Title: HSD17B11 (Estradiol 17-beta-dehydrogenase 11) in Homo sapiens (entries 1 to 285 of 856)

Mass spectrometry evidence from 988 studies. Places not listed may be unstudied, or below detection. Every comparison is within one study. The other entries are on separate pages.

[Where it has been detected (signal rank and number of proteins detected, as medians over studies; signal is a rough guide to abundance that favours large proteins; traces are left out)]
Huh7 cells (Homo sapiens with MERS coronavirus) | #160 of 6900 (1 study)
MDA-MB-231-LM2 cells | #180 of 5600 (1 study)
Huh7 cells (Homo sapiens with SARS coronavirus) | #230 of 6500 (1 study)
Huh7 cells (Homo sapiens with Severe acute respiratory syndrome coronavirus 2) | #270 of 7600 (1 study)
prostate tumor orthograft (Homo sapiens with Mus musculus) | #180 of 3000 (1 study)
bile duct | #240 of 4600 (1 study)
hepatocyte-like cells | #220 of 3300 (1 study)
intestinal organoid monolayers (Homo sapiens with microbial community) | #320 of 6300 (1 study)
TT cells | #380 of 8100 (1 study)
adrenal gland | #340 of 6300 (3 studies, 250 to 1800)
LS1034 cells | #450 of 7900 (1 study)
blood neutrophils | #370 of 3800 (9 studies, middle half 300 to 450)
adrenal medulla | #310 of 2400 (1 study)
AML blasts | #480 of 5800 (2 studies, 290 to 680)
ileal surface epithelium | #220 of 1100 (1 study)
NUGC-4 cells | #330 of 2300 (1 study)
peripheral blood AML blasts | #510 of 5500 (1 study)
ileum | #440 of 3500 (1 study)
peripheral blood leukemia cells | #570 of 5600 (3 studies, 500 to 630)
HepAD38 cells | #510 of 4400 (1 study)
neutrophils | #410 of 2900 (5 studies, 320 to 1700)
liver spheroids | #470 of 3700 (2 studies, 390 to 550)
hepatocytes | #460 of 3500 (7 studies, 270 to 750)
liver metastasis | #670 of 7000 (1 study)
Huh7 cells | #670 of 7200 (11 studies, middle half 270 to 1200)
hepatocyte spheroids | #460 of 3200 (3 studies, 450 to 520)
monocytes (Homo sapiens with Zika virus) | #440 of 2800 (1 study)
jejunal enterocytes | #650 of 6200 (1 study)
synovial membrane | #700 of 7000 (1 study)
leukemic stem/progenitor cells | #750 of 7800 (1 study)
K029A cells | #700 of 6600 (1 study)
liver | #600 of 4700 (21 studies, middle half 450 to 780)
C3A cells | #510 of 3400 (1 study)
SU.86.86 cells | #780 of 7900 (1 study)
jejunal mucosa | #750 of 6400 (1 study)
liver microtissues | #340 of 1300 (1 study)
OMM2.3 cells | #550 of 3300 (1 study)
pancreatic duct-like organoids | #700 of 5200 (2 studies, 410 to 1000)
LM2 cells | #850 of 7400 (1 study)
EOL-1 cells | #760 of 5900 (1 study)
PEO1 cells | #790 of 6300 (1 study)
Huh7 cells (Homo sapiens with Dengue virus) | #430 of 1800 (1 study)
valve interstitial cells | #900 of 7600 (1 study)
RH36 cells | #680 of 4300 (1 study)
NB1 cells | #950 of 8300 (2 studies, 650 to 1300)
primary hepatocytes | #730 of 4900 (3 studies, 470 to 900)
ME-1 cells | #800 of 5800 (1 study)
acute myeloid leukemia cells | #690 of 4300 (1 study)
Calu-3 cells (Homo sapiens with Severe acute respiratory syndrome coronavirus 2) | #910 of 7400 (4 studies, 660 to 2100)
SK-MEL-2 cells | #860 of 6600 (1 study)
intestinal epithelial cell monolayers | #790 of 5500 (1 study)
Huh-7 Lunet cells | #560 of 2700 (1 study)
patient-derived tumoroids | #880 of 6600 (1 study)
metastatic pancreatic ductal adenocarcinoma tumor | #920 of 7000 (1 study)
Mono-Mac-6 cells | #860 of 6000 (1 study)
low-density neutrophils | #640 of 3200 (1 study)
pancreatic cancer cell lines | #660 of 3500 (1 study)
bone marrow plasma cells | #870 of 5900 (1 study)
SKM-1 cells | #880 of 6000 (1 study)
sputum | #600 of 2600 (1 study)
bone marrow-derived mesenchymal stromal cells | #310 of 650 (1 study)
skin mast cells | #650 of 2900 (1 study)
adipose tissue mast cells | #660 of 3000 (1 study)
HL-60 cells | #820 of 4600 (6 studies, 510 to 1400)
D283 Med cells | #1200 of 9600 (1 study)
WM239A cells | #1000 of 7200 (1 study)
ML-2 cells | #940 of 5800 (1 study)
SW1990 cells | #1000 of 7000 (1 study)
MM6 cells | #950 of 5900 (1 study)
T-ALL cells | #1100 of 7500 (1 study)
pancreatic tumor epithelium | #700 of 3200 (1 study)
OCI-AML5 cells | #950 of 5900 (1 study)
mobilized peripheral blood CD34+ cells | #1100 of 8300 (1 study)
Huh7 cells (Homo sapiens with Zika virus) | #530 of 1800 (1 study)
colon mucosa | #770 of 3700 (4 studies, 700 to 990)
colon goblet cells | #1000 of 6800 (1 study)
BLM cells | #1100 of 7700 (1 study)
proximal tubular epithelial cells | #1000 of 6400 (1 study)
H441 cells | #1100 of 7600 (3 studies, 590 to 1400)
pelvis bone marrow | #970 of 5500 (1 study)
PLB-985 cells | #1000 of 5900 (1 study)
NCI-H660 cells | #1300 of 9500 (1 study)
cultured adipocytes | #1000 of 6000 (1 study)
MUTZ-3 cells | #860 of 4200 (1 study)
vertebra bone marrow | #980 of 5400 (1 study)
A549-hACE2 cells (Homo sapiens with Severe acute respiratory syndrome coronavirus 2) | #1100 of 6700 (1 study)
HepG2 cells | #1100 of 6200 (19 studies, middle half 650 to 1300)
exocrine pancreas | #1000 of 5800 (2 studies, 850 to 1200)
A549-hACE2 cells | #1100 of 6700 (1 study)
HPAF-II cells | #710 of 2700 (3 studies, 570 to 1500)
myospheres | #680 of 2500 (1 study)
OV231 cells | #1200 of 7200 (1 study)
SNU-C5 cells (Homo sapiens with Escherichia coli) | #1300 of 9100 (1 study)
colon | #950 of 4400 (7 studies, 640 to 1700)
enteroids | #1200 of 6300 (1 study)
intermediate monocytes | #940 of 4100 (1 study)
monocytes | #790 of 2800 (3 studies, 370 to 1200)
microglia | #1300 of 7200 (1 study)
carotid atherosclerotic plaque | #990 of 4400 (1 study)
LS180 cells | #1600 of 11000 (1 study)
Ewing sarcoma cells | #1300 of 7300 (1 study)
Calu-3 cells | #1300 of 7400 (2 studies, 510 to 2100)
THP-1 cells | #1100 of 5000 (16 studies, middle half 820 to 1600)
AML cells | #1200 of 5800 (4 studies, 260 to 2200)
A549 cells (Homo sapiens with Influenza A virus) | #1300 of 7100 (4 studies, 850 to 1600)
trophectoderm-like cells | #1400 of 8600 (1 study)
lung tumor | #1100 of 4700 (5 studies, 920 to 2900)
Huh7 cells (Homo sapiens with Poliovirus) | #650 of 1800 (1 study)
jejunal enteroids | #1300 of 6700 (1 study)
fibroblasts (Homo sapiens with Human betaherpesvirus 5) | #1300 of 6900 (1 study)
PL-21 cells | #1200 of 5700 (1 study)
SW1463 cells | #1400 of 8600 (1 study)
SNU-C5 cells | #1400 of 8000 (1 study)
MOLM-13 cells | #1100 of 4800 (4 studies, 1000 to 1700)
craniopharyngioma | #940 of 3600 (1 study)
Kasumi-1 cells | #1100 of 5200 (2 studies, 750 to 1500)
pancreatic cancer cells | #1200 of 6300 (3 studies, 1200 to 1500)
COR-L24 cells | #1500 of 8500 (1 study)
SET-2 cells | #1200 of 5900 (1 study)
NCI-H2030 cells | #1200 of 5600 (2 studies, 990 to 1400)
macrophages | #990 of 3900 (1 study)
GP2d cells | #1300 of 6200 (1 study)
MKN45 cells | #790 of 2400 (1 study)
pleura | #1200 of 5500 (1 study)
CD34+ bone marrow cells | #1000 of 4100 (1 study)
NB4 cells | #1100 of 4900 (2 studies, 1100 to 1200)
THP-1 macrophages | #1100 of 4800 (8 studies, middle half 970 to 1300)
pancreatic ductal adenocarcinoma xenograft (Homo sapiens with Mus musculus) | #870 of 2800 (1 study)
pancreatic tumor | #1400 of 7600 (3 studies, 930 to 1700)
LS174T cells | #1100 of 4700 (2 studies, 410 to 1900)
nasal mucosa | #1100 of 4000 (1 study)
peripheral blood leukocytes | #1100 of 4100 (1 study)
lung | #980 of 3400 (9 studies, middle half 830 to 1200)
BE(2)-C cells | #1200 of 5400 (2 studies, 830 to 1700)
duodenum | #620 of 1300 (2 studies, 470 to 780)
neuroblastoma cells | #1100 of 3800 (1 study)
cultured cancer cells | #1600 of 8300 (1 study)
Capan-2 cells | #840 of 2400 (3 studies, 160 to 1000)
pancreas | #1200 of 4500 (5 studies, 1000 to 2800)
sonicate fluid | #900 of 2700 (1 study)
CaOV3 cells | #1200 of 5000 (1 study)
terminal ileum | #680 of 1500 (1 study)
GSC456 glioblastoma stem cells | #1500 of 7000 (1 study)
SK-MEL-147 cells | #1600 of 8000 (1 study)
DU145 cells | #1400 of 6200 (2 studies, 1200 to 1600)
skeletal muscle myotubes | #1000 of 3400 (2 studies, 920 to 1200)
A-498 cells | #1500 of 7400 (1 study)
pelvis | #1300 of 5400 (1 study)
iPSC-derived microglia | #1200 of 4800 (4 studies, 910 to 1600)
293T cells (Homo sapiens with Severe acute respiratory syndrome coronavirus 2) | #1600 of 7600 (1 study)
muscle-tendon tissue | #980 of 3000 (1 study)
gastric cancer cell lines | #1600 of 7500 (1 study)
ovarian clear cell carcinoma cells | #1400 of 6100 (1 study)
OCI-AML3 cells | #1200 of 4300 (3 studies, 1100 to 1500)
MV4-11 cells | #1400 of 6300 (6 studies, 1200 to 2000)
SaOS-2 cells | #1300 of 5400 (2 studies, 1300 to 1400)
lung adenocarcinoma cells | #1500 of 7100 (2 studies, 1200 to 1900)
PSN1 cells | #1700 of 8900 (1 study)
A549 cells (Homo sapiens with Human adenovirus C serotype 5) | #1400 of 5600 (1 study)
A549 cells (Homo sapiens with Simian adenovirus Y25 with Severe acute respiratory syndrome coronavirus 2) | #1500 of 6400 (1 study)
thoracic aorta | #1500 of 6800 (1 study)
NCI-H23 cells | #1400 of 6100 (2 studies, 720 to 2200)
bone marrow | #1200 of 3800 (2 studies, 920 to 1400)
mature monocyte-derived dendritic cells (Homo sapiens with human herpesvirus 2) | #1200 of 3800 (1 study)
A549 cells | #1500 of 6300 (28 studies, middle half 1100 to 1900)
THP-1 cells (Homo sapiens with Semliki Forest virus) | #1300 of 4900 (1 study)
kidney tubulointerstitium | #1600 of 6800 (1 study)
Caco-2 cells | #1300 of 4900 (6 studies, 550 to 3200)
kidney cortex | #1300 of 4600 (2 studies, 1200 to 1400)
HAP1 cells | #1600 of 7100 (11 studies, middle half 1400 to 1900)
hepatic stellate cells | #1500 of 6400 (1 study)
pheochromocytoma cells | #1200 of 3600 (1 study)
pericytes | #1500 of 6500 (1 study)
bladder cancer cell lines | #1300 of 4900 (1 study)
iPSC-derived astrocytes | #1600 of 6800 (3 studies, 980 to 4200)
MEG-01 cells | #1700 of 7300 (2 studies, 590 to 2700)
22Rv1 cells | #1600 of 6300 (4 studies, 980 to 1700)
OCI-AML2 cells | #1400 of 5200 (2 studies)
colorectal cancer organoids | #1500 of 6200 (3 studies, 900 to 1600)
MDA-MB-231 cells | #1300 of 4500 (37 studies, middle half 950 to 1600)
iPSC-derived endothelial cells | #1600 of 6700 (1 study)
Hep3B2.1-7 cells | #1600 of 6600 (1 study)
pancreatic stellate cells | #1300 of 4200 (1 study)
peripheral blood mononuclear cells | #1500 of 5900 (5 studies, 960 to 1900)
cancer-associated fibroblasts | #1600 of 6700 (2 studies, 720 to 2500)
SW620 cells | #1600 of 6700 (4 studies, 1400 to 2300)
MIA PaCa-2 cells | #1500 of 6100 (9 studies, middle half 1300 to 2000)
iPSC-derived macrophages | #1300 of 4500 (4 studies, 1200 to 1800)
pancreatic stroma | #1500 of 5300 (1 study)
RD cells | #1800 of 7700 (2 studies, 1700 to 1800)
monocyte-derived macrophages | #1300 of 4300 (9 studies, middle half 1200 to 1600)
SW1710 cells | #1000 of 2500 (1 study)
LPS141 cells | #1600 of 6600 (1 study)
UT-7 cells | #1500 of 5900 (1 study)
HCT-15 cells | #1500 of 5400 (1 study)
cervical squamous cell carcinoma cells | #1600 of 6300 (1 study)
bronchoalveolar lavage fluid | #1400 of 4600 (1 study)
A549 cells (Homo sapiens with Influenza B virus) | #1500 of 5300 (1 study)
HT-29 cells | #1900 of 8300 (4 studies, 1000 to 2400)
LNCaP AI cells | #1700 of 6700 (1 study)
colorectal tumor | #1300 of 4000 (5 studies, 1200 to 2000)
SIG-M5 cells | #1600 of 5800 (1 study)
coronary artery smooth muscle cells | #1300 of 4000 (1 study)
SK-N-BE(2) cells | #1700 of 6600 (2 studies, 1500 to 1800)
SH-SY5Y cells | #1800 of 7100 (15 studies, middle half 1200 to 2700)
HepaRG cells | #980 of 2200 (3 studies, 490 to 1000)
hepatic progenitor cells | #1200 of 3400 (1 study)
kidney | #1300 of 3900 (5 studies, 1100 to 2800)
ascending colon | #1000 of 2300 (1 study)
skull bone marrow | #1400 of 4300 (1 study)
epithelium overlying fibroblastic foci | #1100 of 2500 (1 study)
MEL202 R625G-DEG cells | #1900 of 7900 (1 study)
esophagus | #1300 of 3800 (2 studies, 680 to 2000)
iris | #1100 of 2800 (1 study)
UPMM2 cells | #1200 of 3000 (1 study)
iPSC-derived dopaminergic neurons | #2000 of 8800 (1 study)
chronic lymphocytic leukemia cells | #1400 of 4000 (2 studies, 950 to 1800)
SK-N-BE(2) cells (Homo sapiens with Human alphaherpesvirus 3) | #1600 of 5600 (1 study)
thrombus | #770 of 1200 (1 study)
U2OS cells | #1600 of 5000 (19 studies, middle half 1200 to 2000)
92-1 cells | #1200 of 2900 (1 study)
urinary bladder | #1500 of 4600 (1 study)
NCI-H1568 cells | #1900 of 7200 (1 study)
ovarian tumor | #1900 of 7300 (3 studies, 1600 to 2100)
OE19 cells | #1300 of 3200 (1 study)
KG-1a cells | #1700 of 6000 (1 study)
ERα-CALUX cells | #1500 of 4700 (1 study)
HSMM-C3 cells | #1400 of 4100 (1 study)
renal proximal tubular epithelial cells | #2000 of 7500 (1 study)
renal proximal tubular epithelial cells (Homo sapiens with BK polyomavirus) | #2000 of 7500 (1 study)
SEM cells | #2000 of 8100 (1 study)
blood platelets | #1300 of 3200 (3 studies, 1200 to 2300)
Caco-2 cells (Homo sapiens with Severe acute respiratory syndrome coronavirus 2) | #1600 of 5100 (4 studies, 1300 to 3200)
TIG-3 cells | #1900 of 6700 (1 study)
MelJuSo cells | #1600 of 5000 (2 studies, 1200 to 2000)
HPAC cells | #1500 of 4100 (2 studies, 1300 to 1600)
pancreatic neuroendocrine neoplasm | #1900 of 7000 (1 study)
visceral adipose tissue | #1100 of 2400 (2 studies, 910 to 1300)
white matter | #1900 of 6900 (1 study)
monocyte-derived mature dendritic cells (Homo sapiens with Human alphaherpesvirus 1) | #1400 of 3900 (1 study)
SK-N-BE(2)-C cells | #1600 of 4700 (1 study)
H4 neuroglioma cells | #1400 of 3500 (1 study)
293T cells | #1700 of 5400 (2 studies, 1500 to 1900)
CD34+ hematopoietic stem/progenitor cells | #1900 of 7000 (1 study)
BJ fibroblasts | #1200 of 2500 (1 study)
granulosa cells | #1500 of 4000 (4 studies, 1400 to 2800)
OVCAR-8 cells | #1800 of 6000 (3 studies, 1300 to 1900)
colon organoids | #1400 of 3300 (3 studies, 1200 to 2500)
143B cells | #1600 of 4500 (1 study)
mature monocyte-derived dendritic cells (Homo sapiens with human herpesvirus 1) | #1500 of 3800 (1 study)
mesangial cells | #2000 of 6800 (1 study)
U1 cells (Homo sapiens with Human immunodeficiency virus 1) | #1900 of 6400 (1 study)
OV81.2 cells | #2000 of 7200 (1 study)
AsPC-1 cells | #1500 of 4000 (3 studies, 1100 to 1700)
blood | #1400 of 3400 (1 study)
anus | #1200 of 2600 (1 study)
HEL92.1.7 cells | #1800 of 5800 (1 study)
surgical drain fluid | #990 of 1700 (1 study)
kidney tubular epithelial cells | #2300 of 9200 (1 study)
bone marrow leukemic blasts | #1100 of 2200 (1 study)
451Lu cells | #1500 of 4000 (1 study)
femoral artery | #1500 of 3600 (1 study)
NCI-H1975 cells | #1800 of 5500 (2 studies, 1600 to 1900)
ARPE-19 cells | #2000 of 6600 (2 studies, 1800 to 2200)
dermal fibroblasts | #1800 of 5700 (8 studies, middle half 1600 to 2300)
seminal vesicle | #1000 of 1800 (1 study)
paraganglioma | #1400 of 3500 (1 study)
THP-1 macrophages (Homo sapiens with Vaccinia virus) | #2100 of 7200 (1 study)
vertebra | #1900 of 5700 (1 study)
monocyte-derived mature dendritic cells (Homo sapiens with Human alphaherpesvirus 2) | #1500 of 3900 (1 study)
metastatic tumor | #1100 of 2100 (1 study)
SW480 cells | #2100 of 6900 (7 studies, 1800 to 3400)
NCI-H838 cells | #1400 of 3100 (1 study)
olfactory mucosa | #1400 of 3300 (1 study)
bile | #1100 of 2000 (2 studies, 900 to 1400)
IGROV1 cells | #1800 of 5200 (1 study)
UM-UC-3 cells | #1800 of 5200 (1 study)
IMR-90 cells | #2200 of 7500 (1 study)
KM12 cells | #1900 of 5500 (2 studies, 1300 to 2500)
HCT116 cells | #1900 of 5700 (28 studies, middle half 1700 to 2300)
Hs 578T cells | #1900 of 5800 (1 study)
K562 cells | #2000 of 6100 (19 studies, middle half 1500 to 2400)
A1847 cells | #1700 of 4400 (1 study)
A549 cells (Homo sapiens with Severe acute respiratory syndrome coronavirus 2) | #1500 of 3600 (3 studies, 1500 to 1700)
honeycomb cyst airway | #1500 of 3500 (1 study)